Tb927.8.7400 – RNA polymerase IIA largest subunit, Trypanosoma brucei

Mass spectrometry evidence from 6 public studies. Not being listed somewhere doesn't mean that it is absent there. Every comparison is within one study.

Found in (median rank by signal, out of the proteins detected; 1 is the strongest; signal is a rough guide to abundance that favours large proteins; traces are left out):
bloodstream form [no. 630 of 3900 (1 study)]
cultured cells [no. 900 of 3700 (4 studies, 680 to 1400)]

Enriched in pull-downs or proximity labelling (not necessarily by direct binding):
streptavidin pull-downs from soluble fraction of Trypanosoma brucei procyclic cells; Y14-TurboID pull-down vs parental control: quantified only in Y14 (n=2)